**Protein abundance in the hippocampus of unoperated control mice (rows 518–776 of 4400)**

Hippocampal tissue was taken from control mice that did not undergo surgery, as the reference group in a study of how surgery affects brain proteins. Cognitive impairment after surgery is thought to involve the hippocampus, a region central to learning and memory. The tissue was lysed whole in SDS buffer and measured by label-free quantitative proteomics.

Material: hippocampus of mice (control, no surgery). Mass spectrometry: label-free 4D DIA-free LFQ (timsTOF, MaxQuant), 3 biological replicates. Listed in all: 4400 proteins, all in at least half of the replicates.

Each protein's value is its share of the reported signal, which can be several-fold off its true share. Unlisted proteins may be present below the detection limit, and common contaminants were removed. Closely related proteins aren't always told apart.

Atl1 – Atlastin-1; 0.032%
Ddb1 – DNA damage-binding protein 1; 0.031%
Ndufb8 – NADH dehydrogenase [ubiquinone] 1 beta subcomplex subunit 8, mitochondrial; 0.031%
P4hb – Protein disulfide-isomerase; 0.031%
Nsfl1c – NSFL1 cofactor p47; 0.031%
Sdhb – Succinate dehydrogenase [ubiquinone] iron-sulfur subunit, mitochondrial; 0.031%
Psat1 – Phosphoserine aminotransferase; 0.031%
Dnm3 – Dynamin-3; 0.031%
H3-3a/H3-5 – Histone H3.3; 0.031%
Cadm3 – Cell adhesion molecule 3; 0.031%
Ctbp1 – C-terminal-binding protein 1; 0.031%
Ppp2r2a – Serine/threonine-protein phosphatase 2A 55 kDa regulatory subunit B alpha isoform; 0.031%
Kcnab2 – Voltage-gated potassium channel subunit beta-2; 0.031%
Myo18a – Unconventional myosin-XVIIIa; 0.031%
Calb1 – Calbindin; 0.031%
Lmna – Prelamin-A/C; 0.031%
Scn2a – Sodium channel protein type 2 subunit alpha; 0.031%
Kif21a – Kinesin-like protein KIF21A; 0.031%
Hapln1 – Hyaluronan and proteoglycan link protein 1; 0.031%
Tmod2 – Tropomodulin-2; 0.03%
Akr1a1 – Aldo-keto reductase family 1 member A1; 0.03%
Ndufs6 – NADH dehydrogenase [ubiquinone] iron-sulfur protein 6, mitochondrial; 0.03%
Alcam – CD166 antigen; 0.03%
Epn1 – Epsin-1; 0.03%
Hmgb1 – High mobility group protein B1; 0.03%
Aldh7a1 – Alpha-aminoadipic semialdehyde dehydrogenase; 0.03%
Rap1a – Ras-related protein Rap-1A; 0.03%
Abi1 – Abl interactor 1; 0.03%
Tpm3 – Tropomyosin alpha-3 chain; 0.03%
Clasp2 – CLIP-associating protein 2; 0.03%
Arpc3 – Actin-related protein 2/3 complex subunit 3; 0.03%
Uqcr10 – Cytochrome b-c1 complex subunit 9; 0.03%
Pde1a – Dual specificity calcium/calmodulin-dependent 3',5'-cyclic nucleotide phosphodiesterase 1A; 0.03%
Ptprs – Receptor-type tyrosine-protein phosphatase S; 0.03%
Rab5c – Ras-related protein Rab-5C; 0.03%
Lta4h – Leukotriene A-4 hydrolase; 0.03%
Rps4x – Small ribosomal subunit protein eS4; 0.03%
Cttn – Src substrate cortactin; 0.03%
Lap3 – Cytosol aminopeptidase; 0.03%
Flot1 – Flotillin-1; 0.03%
Cmpk1 – UMP-CMP kinase; 0.03%
Psma6 – Proteasome subunit alpha type-6; 0.03%
Lancl2 – LanC-like protein 2; 0.029%
Nipsnap1 – Protein NipSnap homolog 1; 0.029%
Asrgl1 – Isoaspartyl peptidase/L-asparaginase; 0.029%
Cox7a2 – Cytochrome c oxidase subunit 7A2, mitochondrial; 0.029%
Rpn1 – Dolichyl-diphosphooligosaccharide--protein glycosyltransferase subunit 1; 0.029%
Cndp2 – Cytosolic non-specific dipeptidase; 0.029%
Gad2 – Glutamate decarboxylase 2; 0.029%
Ezr – Ezrin; 0.029%
Dmtn – Dematin; 0.029%
Rpl5 – Large ribosomal subunit protein uL18; 0.029%
Pabpc1 – Polyadenylate-binding protein 1; 0.029%
Ndufab1 – Acyl carrier protein, mitochondrial; 0.029%
Sgip1 – SH3-containing GRB2-like protein 3-interacting protein 1; 0.029%
Dbnl – Drebrin-like protein; 0.028%
Pcca – Propionyl-CoA carboxylase alpha chain, mitochondrial; 0.028%
Taldo1 – Transaldolase; 0.028%
Ppm1e – Protein phosphatase 1E; 0.028%
Dlg3 – Disks large homolog 3; 0.028%
Efhd2 – EF-hand domain-containing protein D2; 0.028%
Psmd2 – 26S proteasome non-ATPase regulatory subunit 2; 0.028%
Ncl – Nucleolin; 0.028%
Hpcal4 – Hippocalcin-like protein 4; 0.028%
Phyhipl – Phytanoyl-CoA hydroxylase-interacting protein-like; 0.028%
Cyb5b – Cytochrome b5 type B; 0.028%
Tpt1 – Translationally-controlled tumor protein; 0.028%
Ndufa5 – NADH dehydrogenase [ubiquinone] 1 alpha subcomplex subunit 5; 0.028%
Madd – MAP kinase-activating death domain protein; 0.028%
Bcas1 – Breast carcinoma-amplified sequence 1 homolog; 0.028%
Gsk3b – Glycogen synthase kinase-3 beta; 0.027%
Echs1 – Enoyl-CoA hydratase, mitochondrial; 0.027%
Mtch2 – Mitochondrial carrier homolog 2; 0.027%
Pygm – Glycogen phosphorylase, muscle form; 0.027%
Dhx9 – ATP-dependent RNA helicase A; 0.027%
Lonp1 – Lon protease homolog, mitochondrial; 0.027%
Rapgef2 – Rap guanine nucleotide exchange factor 2; 0.027%
Nrxn1 – Neurexin-1; 0.027%
Myl6 – Myosin light polypeptide 6; 0.027%
Eprs1 – Bifunctional glutamate/proline--tRNA ligase; 0.027%
Cnrip1 – CB1 cannabinoid receptor-interacting protein 1; 0.027%
Ctnnd2 – Catenin delta-2; 0.027%
Rab11b/Rab11a – Ras-related protein Rab-11B; 0.027%
Bsg – Basigin; 0.027%
Cox5b – Cytochrome c oxidase subunit 5B, mitochondrial; 0.027%
Txn – Thioredoxin; 0.027%
Plxna4 – Plexin-A4; 0.027%
Idh1 – Isocitrate dehydrogenase [NADP] cytoplasmic; 0.027%
Tspan2 – Tetraspanin-2; 0.026%
Gnaz – Guanine nucleotide-binding protein G(z) subunit alpha; 0.026%
Ola1 – Obg-like ATPase 1; 0.026%
Prkar2b – cAMP-dependent protein kinase type II-beta regulatory subunit; 0.026%
Gnai1 – Guanine nucleotide-binding protein G(i) subunit alpha-1; 0.026%
Rpl4 – Large ribosomal subunit protein uL4; 0.026%
Lasp1 – LIM and SH3 domain protein 1; 0.026%
Psmd1 – 26S proteasome non-ATPase regulatory subunit 1; 0.026%
Glod4 – Glyoxalase domain-containing protein 4; 0.026%
Gpd1 – Glycerol-3-phosphate dehydrogenase [NAD(+)], cytoplasmic; 0.026%
Nebl – LIM zinc-binding domain-containing Nebulette; 0.026%
Pak1 – Serine/threonine-protein kinase PAK 1; 0.026%
Khsrp – Far upstream element-binding protein 2; 0.026%
Spr – Sepiapterin reductase; 0.026%
Septin9 – Septin-9; 0.026%
Wasf1 – Actin-binding protein WASF1; 0.026%
Gng3 – Guanine nucleotide-binding protein G(I)/G(S)/G(O) subunit gamma-3; 0.026%
Ncam2 – Neural cell adhesion molecule 2; 0.026%
Ddt – D-dopachrome decarboxylase; 0.026%
Srgap3 – SLIT-ROBO Rho GTPase-activating protein 3; 0.025%
Mobp – Myelin-associated oligodendrocyte basic protein; 0.025%
Syncrip – Heterogeneous nuclear ribonucleoprotein Q; 0.025%
Vcan – Versican core protein; 0.025%
Macroh2a1 – Core histone macro-H2A.1; 0.025%
Pgrmc1 – Membrane-associated progesterone receptor component 1; 0.025%
Psma5 – Proteasome subunit alpha type-5; 0.025%
Dars1 – Aspartate--tRNA ligase, cytoplasmic; 0.025%
Gad1 – Glutamate decarboxylase 1; 0.025%
Psma7 – Proteasome subunit alpha type-7; 0.025%
Hyou1 – Hypoxia up-regulated protein 1; 0.025%
Ppp5c – Serine/threonine-protein phosphatase 5; 0.025%
Acadl – Long-chain specific acyl-CoA dehydrogenase, mitochondrial; 0.025%
Ndufb5 – NADH dehydrogenase [ubiquinone] 1 beta subcomplex subunit 5, mitochondrial; 0.025%
Nipsnap2 – Protein NipSnap homolog 2; 0.025%
Rplp2 – Large ribosomal subunit protein P2; 0.025%
Relch – RAB11-binding protein RELCH; 0.025%
Acaa2 – 3-ketoacyl-CoA thiolase, mitochondrial; 0.025%
Prps1 – Ribose-phosphate pyrophosphokinase 1; 0.025%
Ndufb4 – NADH dehydrogenase [ubiquinone] 1 beta subcomplex subunit 4; 0.025%
Nt5dc3 – 5'-nucleotidase domain-containing protein 3; 0.025%
Nefh – Neurofilament heavy polypeptide; 0.025%
Akap5 – A-kinase anchor protein 5; 0.025%
Cdk5 – Cyclin-dependent kinase 5; 0.025%
Eif4h – Eukaryotic translation initiation factor 4H; 0.025%
Ppp1r7 – Protein phosphatase 1 regulatory subunit 7; 0.024%
Ddx39b/Ddx39a – Spliceosome RNA helicase Ddx39b; 0.024%
Psmb5 – Proteasome subunit beta type-5; 0.024%
Ppp3cb – Serine/threonine-protein phosphatase 2B catalytic subunit beta isoform; 0.024%
Nars1 – Asparagine--tRNA ligase, cytoplasmic; 0.024%
Hepacam – Hepatic and glial cell adhesion molecule; 0.024%
Vps26b – Vacuolar protein sorting-associated protein 26B; 0.024%
Sars1 – Serine--tRNA ligase, cytoplasmic; 0.024%
Gpd1l – Glycerol-3-phosphate dehydrogenase 1-like protein; 0.024%
Grin2b – Glutamate receptor ionotropic, NMDA 2B; 0.024%
Rps3a – Small ribosomal subunit protein eS1; 0.024%
Ncald – Neurocalcin-delta; 0.024%
Kif2a – Kinesin-like protein KIF2A; 0.024%
Wars1 – Tryptophan--tRNA ligase, cytoplasmic; 0.024%
Ndufs4 – NADH dehydrogenase [ubiquinone] iron-sulfur protein 4, mitochondrial; 0.024%
Slc6a1 – Sodium- and chloride-dependent GABA transporter 1; 0.024%
Ddx1 – ATP-dependent RNA helicase DDX1; 0.024%
Huwe1 – E3 ubiquitin-protein ligase HUWE1; 0.024%
Coro1c – Coronin-1C; 0.024%
Mpp2 – MAGUK p55 subfamily member 2; 0.024%
Lrrc7 – Leucine-rich repeat-containing protein 7; 0.024%
Cadm1 – Cell adhesion molecule 1; 0.024%
Prnp – Major prion protein; 0.024%
Pafah1b2 – Platelet-activating factor acetylhydrolase IB subunit alpha2; 0.024%
Atp6v1f – V-type proton ATPase subunit F; 0.023%
Acsbg1 – Long-chain-fatty-acid--CoA ligase ACSBG1; 0.023%
Fbxo2 – F-box only protein 2; 0.023%
Abr – Active breakpoint cluster region-related protein; 0.023%
H1-3 – Histone H1.3; 0.023%
Skp1 – S-phase kinase-associated protein 1; 0.023%
Impa1 – Inositol monophosphatase 1; 0.023%
Chchd3 – MICOS complex subunit Mic19; 0.023%
Rufy3 – Protein RUFY3; 0.023%
Nono – Non-POU domain-containing octamer-binding protein; 0.023%
Dynll1 – Dynein light chain 1, cytoplasmic; 0.023%
Clip2 – CAP-Gly domain-containing linker protein 2; 0.023%
Bpnt1 – 3'(2'),5'-bisphosphate nucleotidase 1; 0.023%
Arhgef2 – Rho guanine nucleotide exchange factor 2; 0.023%
Myl12b – Myosin regulatory light chain 12B; 0.023%
Itpr1 – Inositol 1,4,5-trisphosphate-gated calcium channel ITPR1; 0.023%
Cadm4 – Cell adhesion molecule 4; 0.023%
Ptpa – Serine/threonine-protein phosphatase 2A activator; 0.023%
Shank1 – SH3 and multiple ankyrin repeat domains protein 1; 0.023%
Psmd11 – 26S proteasome non-ATPase regulatory subunit 11; 0.023%
Hnrnpa0 – Heterogeneous nuclear ribonucleoprotein A0; 0.023%
Sh3glb2 – Endophilin-B2; 0.023%
Gnb5 – Guanine nucleotide-binding protein subunit beta-5; 0.023%
Kif1a – Kinesin-like protein KIF1A; 0.023%
Shank3 – SH3 and multiple ankyrin repeat domains protein 3; 0.023%
Ensa – Alpha-endosulfine; 0.023%
Aqp4 – Aquaporin-4; 0.023%
Iars2 – Isoleucine--tRNA ligase, mitochondrial; 0.023%
Camk2g – Calcium/calmodulin-dependent protein kinase type II subunit gamma; 0.023%
Ckap5 – Cytoskeleton-associated protein 5; 0.022%
Stxbp5l – Syntaxin-binding protein 5-like; 0.022%
Prkaca – cAMP-dependent protein kinase catalytic subunit alpha; 0.022%
Mtatp8 – ATP synthase F(0) complex subunit 8; 0.022%
Agap2 – Arf-GAP with GTPase, ANK repeat and PH domain-containing protein 2; 0.022%
L1cam – Neural cell adhesion molecule L1; 0.022%
Coro2b – Coronin-2B; 0.022%
Adam22 – Disintegrin and metalloproteinase domain-containing protein 22; 0.022%
Git1 – ARF GTPase-activating protein GIT1; 0.022%
Serpina3k – Serine protease inhibitor A3K; 0.022%
Grm5 – Metabotropic glutamate receptor 5; 0.022%
Pgp – Glycerol-3-phosphate phosphatase; 0.022%
Anxa5 – Annexin A5; 0.022%
Ipo5 – Importin-5; 0.022%
Anxa7 – Annexin A7; 0.022%
Fabp3 – Fatty acid-binding protein, heart; 0.022%
Ddx17 – Probable ATP-dependent RNA helicase DDX17; 0.022%
Scamp1 – Secretory carrier-associated membrane protein 1; 0.022%
Cyb5r3 – NADH-cytochrome b5 reductase 3; 0.022%
Psmc4 – 26S proteasome regulatory subunit 6B; 0.022%
Ermn – Ermin; 0.022%
Nrgn – Neurogranin; 0.022%
Ogt – UDP-N-acetylglucosamine--peptide N-acetylglucosaminyltransferase 110 kDa subunit; 0.022%
Slc8a1 – Sodium/calcium exchanger 1; 0.021%
Cdc42 – Cell division control protein 42 homolog; 0.021%
Eif5a – Eukaryotic translation initiation factor 5A-1; 0.021%
Gng7 – Guanine nucleotide-binding protein G(I)/G(S)/G(O) subunit gamma-7; 0.021%
Lmnb2 – Lamin-B2; 0.021%
Rpl12 – Large ribosomal subunit protein uL11; 0.021%
Rack1 – Small ribosomal subunit protein RACK1; 0.021%
Ube2o – (E3-independent) E2 ubiquitin-conjugating enzyme UBE2O; 0.021%
Ndufb9 – NADH dehydrogenase [ubiquinone] 1 beta subcomplex subunit 9; 0.021%
Atp5mk – ATP synthase F(0) complex subunit k, mitochondrial; 0.021%
Prep – Prolyl endopeptidase; 0.021%
Hspa2 – Heat shock-related 70 kDa protein 2; 0.021%
Yars1 – Tyrosine--tRNA ligase, cytoplasmic; 0.021%
Pls3 – Plastin-3; 0.021%
Rap2b – Ras-related protein Rap-2b; 0.021%
Pdcd6ip – Programmed cell death 6-interacting protein; 0.021%
Rhoa – Transforming protein RhoA; 0.021%
Rab1b – Ras-related protein Rab-1B; 0.021%
Actr3b – Actin-related protein 3B; 0.021%
Ndufb7 – NADH dehydrogenase [ubiquinone] 1 beta subcomplex subunit 7; 0.021%
Ubqln2 – Ubiquilin-2; 0.021%
Eps15l1 – Epidermal growth factor receptor substrate 15-like 1; 0.021%
Actr1a – Alpha-centractin; 0.021%
Serpinb6 – Serpin B6; 0.021%
Pccb – Propionyl-CoA carboxylase beta chain, mitochondrial; 0.021%
Cask – Peripheral plasma membrane protein CASK; 0.021%
Slc4a10 – Sodium-driven chloride bicarbonate exchanger; 0.021%
Kctd12 – BTB/POZ domain-containing protein KCTD12; 0.021%
Gnas – Guanine nucleotide-binding protein G(s) subunit alpha isoforms short; 0.021%
Grin1 – Glutamate receptor ionotropic, NMDA 1; 0.021%
Septin4 – Septin-4; 0.021%
Cpe – Carboxypeptidase E; 0.021%
Lancl1 – Glutathione S-transferase LANCL1; 0.021%
Ganab – Neutral alpha-glucosidase AB; 0.021%
Atp1b3 – Sodium/potassium-transporting ATPase subunit beta-3; 0.021%
Anks1b – Ankyrin repeat and sterile alpha motif domain-containing protein 1B; 0.02%
Psmb3 – Proteasome subunit beta type-3; 0.02%
Mink1 – Misshapen-like kinase 1; 0.02%
Ugp2 – UTP--glucose-1-phosphate uridylyltransferase; 0.02%
Rpl23 – Large ribosomal subunit protein uL14; 0.02%
Rpl17 – Large ribosomal subunit protein uL22; 0.02%
Tom1l2 – TOM1-like protein 2; 0.02%
Etfb – Electron transfer flavoprotein subunit beta; 0.02%
Flot2 – Flotillin-2; 0.02%
Rab35 – Ras-related protein Rab-35; 0.02%
Me1 – NADP-dependent malic enzyme; 0.02%
Dlgap1 – Disks large-associated protein 1; 0.02%
Mal2 – Protein MAL2; 0.02%
Iqsec1 – IQ motif and SEC7 domain-containing protein 1; 0.02%
Purb – Transcriptional regulator protein Pur-beta; 0.02%
Epha4 – Ephrin type-A receptor 4; 0.02%